**PA2707 – AAA+ ATPase domain-containing protein, Pseudomonas aeruginosa [Q9I0D5]**

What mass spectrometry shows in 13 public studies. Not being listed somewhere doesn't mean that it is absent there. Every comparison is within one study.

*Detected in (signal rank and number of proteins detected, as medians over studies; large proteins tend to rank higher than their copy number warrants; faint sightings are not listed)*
cultured cells (Pseudomonas aeruginosa with Pseudomonas phage WCHPA-P1) [no. 330 of 3400 (1 study)]
cultured cells [no. 620 of 2800 (10 studies, middle half 540 to 830)]
cultured cells (Pseudomonas aeruginosa with Pseudomonas phage phiKZ) [no. 830 of 3000 (2 studies, 610 to 1000)]
intracellular in epithelial cells (Pseudomonas aeruginosa with Homo sapiens) [no. 2100 of 4200 (1 study)]

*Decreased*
Pseudomonas aeruginosa cultured in LB medium to early stationary phase; oxaborole-resistant mutant 11 vs wild type: 1.6× (n=4)

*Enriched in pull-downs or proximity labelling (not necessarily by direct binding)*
probe-labelled, biotin-enriched proteins from Pseudomonas aeruginosa PAO1 cells; heme probe IW39 vs DMSO, cells grown in minimal medium: 2.1× (n=4)
probe-labelled, biotin-enriched proteins from Pseudomonas aeruginosa PAO1 cells; heme probe IW02 vs DMSO: 2.8× (n=4)